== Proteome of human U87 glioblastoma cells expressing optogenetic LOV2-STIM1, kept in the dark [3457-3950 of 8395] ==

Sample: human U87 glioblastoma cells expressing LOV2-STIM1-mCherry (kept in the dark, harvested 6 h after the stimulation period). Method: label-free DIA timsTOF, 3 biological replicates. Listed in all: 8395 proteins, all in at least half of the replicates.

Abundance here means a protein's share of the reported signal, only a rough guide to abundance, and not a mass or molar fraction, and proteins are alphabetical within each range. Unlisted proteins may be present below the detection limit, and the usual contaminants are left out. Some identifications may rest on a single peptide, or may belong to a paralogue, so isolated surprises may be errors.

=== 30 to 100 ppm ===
ABCB7; ABCC1; ACACA; ACAT2; ACBD6; ACD; ACOX1; ACSF2; ACSF3; ACTR8; ACVR1; AFDN; AFF4; AKAP11; AKAP9; ALAD; AMPH; ANAPC1; ANK2; ANKRD13A; ANKRD45; AP1S2; AP3M2; AP4S1.
APIP; APOL2; ARAF; ARB2A; ARFRP1; ARID1A; ARIH1; ARMC10; ARMC6; ARRB2; ASAH1; ASDURF; ASL; ATAD2; ATP5PF; ATP6AP2; ATRAID; AURKA; B4GALT7; BAD; BAZ1A; BLOC1S1; BMP2K; BPNT1.
BRD3; BTF3L4; BTN3A3; C17orf75; C8orf82; CALCOCO2; CAMSAP2; CAP2; CARD19; CASP3; CCDC93; CCN1; CDC16; CDC27; CDK12; CEBPB; CHD1L; CHD2; CHMP1B; CHMP5; CLN5; CMTM3; CNOT9; CNPY4.
CNTNAP1; COA1; COA6; COG3; COG8; COL1A2; COMMD4; COMMD6; COX16; COX19; CRABP2; CRBN; CSMD2; CSNK2B; CTCF; CTH; CTSS; CUX1; CWF19L1; CZIB; DAG1; DCK; DCTPP1; DDI2.
DDX20; DDX51; DDX52; DENND10; DERA; DGCR8; DHX33; DHX8; DIAPH2; DLG5; DNAJC30; DOCK5; DOHH; DRD2; DST; DUS3L; DYNLT3; E2F4; EDEM3; EED; EGLN1; EIF4A2; ELP5; EMC8.
EP300; EP400; EPHB2; EPS15; EXT1; FADS1; FAM83D; FECH; FKRP; FNBP4; FUCA2; GABPA; GAMT; GATC; GATD3; GCC1; GEMIN4; GET4; GGCT; GGCX; GINS4; GIPC2; GLA; GLRX.
GOLGA1; GOLM2; GOLPH3L; GOSR2; GPALPP1; GPATCH11; GPATCH4; GPR108; GPRC5A; GPX4; GSK3A; GSK3B; GSKIP; GTF2A1; GTF2F1; GTF2H1; GTF2H3; GTF3C4; GTPBP1; GTPBP10; GUK1; HECTD3; HERC2; HEXIM1.
HIPK2; HIRIP3; HOOK3; HSCB; HSD17B7; HSF1; HYCC1; IAH1; IFI30; INTS11; INTS3; IPO11; ISG20L2; ITGB5; ITPRID2; ITPRIP; ITSN2; JUND; KCNN4; KIF11; KIF15; KIF1B; KIF23; KIF3A.
KIF5C; KIFBP; KIN; KNTC1; LBR; LDLRAP1; LEO1; LMF2; LRCH1; LRP10; LRRC41; LRRC8A; LSM14B; LUZP1; LYPLAL1; M6PR; MAD1L1; MAFF; MAPKAPK5; MARK2; MBD2; MCEE; MCM3AP; MDN1.
MED10; MED16; MED4; METTL1; MFGE8; MGME1; MIA2; MIEF1; MKLN1; MLLT1; MLST8; MNS1; MOB3A; MORF4L1; MPDZ; MPP1; MPV17L2; MRPL34; MRPL43; MRPL57; MRPS16; MRPS17; MRPS24; MRPS30.
MRPS5; MRPS6; MSH3; MTFR1L; MTMR2; MTX3; MVD; MVK; MYLK; MZT2B; NAA35; NAA40; NADSYN1; NAGA; NAGLU; NAXE; NCBP3; NCK1; NCOR2; NDUFAF3; NDUFAF7; NDUFB8; NDUFC2; NEK7.
NEMF; NEMP1; NEPRO; NEURL4; NF2; NFATC2IP; NGLY1; NGRN; NIT1; NKRF; NMI; NNT; NOL8; NOP53; NPM3; NRM; NSD2; NSMCE2; NUBP2; NUDCD2; NUDT1; NVL; OASL; OPTN.
OSBPL1A; PAG1; PAM16; PAPSS2; PARL; PARP2; PATL1; PAXX; PDCL3; PDRG1; PEG10; PET100; PHACTR4; PHF23; PHRF1; PI4K2B; PI4KA; PIGT; PIH1D1; PIN1; PIP4K2A; PKN1; PKN2; PLA2G4A.
PLEKHA3; PLEKHA4; PLEKHB2; PLPBP; PMF1; POFUT2; POGLUT2; POLE3; POLE4; POLR1G; POLR2G; POLRMT; POP5; POP7; PPHLN1; PPIL2; PPM1F; PPP1CC; PPP1R12A; PPP1R8; PPP4R2; PPP4R3A; PPP6R1; PPT2.
PRKD1; PRR3; PRTFDC1; PSMB8; PSMB9; PTBP3; QRICH1; RAB3A; RAB4B; RABAC1; RANBP3; RASAL2; RBBP4; RBBP6; RBM22; RBM48; RDH13; RETREG1; RIPK1; RNF114; RNF2; RNF25; RNGTT; RPAP1.
RPE; RPP25L; RPS19BP1; RPS6KA4; RTF2; RTN1; RUFY3; RUNX1; SAAL1; SAMD9; SAP130; SARM1; SATB2; SCAMP1; SCFD2; SDF2; SDF4; SEC22A; SESN2; SETD1A; SH3GLB1; SH3PXD2B; SIRT3; SLC25A10.
SLC37A3; SLC5A3; SMAP1; SMARCAL1; SMARCD2; SMCR8; SMG1; SMURF1; SNX33; SP140; SPG21; SPHK1; SPNS1; SPR; SPTLC3; SPTY2D1; SRCAP; STAT3; STAT6; STK11IP; STK26; STX17; STX18; SUGP1.
SUGT1; SURF2; SVIP; SYT11; TACC3; TAF9; TAMM41; TAP1; TASOR; TASOR2; TATDN1; TBC1D10B; TBK1; TCAF2; TERF2IP; THEM4; THNSL1; THOC6; THUMPD1; TIMELESS; TIMM8B; TKFC; TMED1; TMED3.
TMEM11; TMEM237; TMF1; TMTC3; TNIP1; TOM1L2; TOP3A; TP53BP2; TP53I3; TPMT; TPRKB; TRAPPC2; TRIM26; TRIM27; TRIM32; TRIM33; TRIM5; TRIQK; TRMT1L; TRPT1; TRRAP; TSSC4; TTPAL; TUBGCP4.
TUT4; UBAC1; UBE2R2; UBE3A; UBL5; UBR5; UBXN6; UBXN7; URB2; USP17L3; USP19; USP53; UTP3; VAMP7; VCPIP1; VEZF1; VMA21; VPS18; VPS41; VPS4B; VRK2; VRK3; WDR13; WDR20.
WDR48; XRCC4; XRN1; YIPF6; YRDC; ZC3H11A; ZC3H4; ZCCHC8; ZFAND6; ZNF324; ZNF384; ZNF800; ZNG1B; ZNHIT3.